At5g04420 (T32M21_20), Arabidopsis thaliana

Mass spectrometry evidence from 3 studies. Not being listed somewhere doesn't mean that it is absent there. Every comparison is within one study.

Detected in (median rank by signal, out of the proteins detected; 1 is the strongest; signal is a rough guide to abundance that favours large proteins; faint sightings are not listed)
whole plant	no. 2900 of 10000 (1 study)
mature pollen	no. 1800 of 3700 (1 study)
seed	no. 3100 of 7800 (1 study)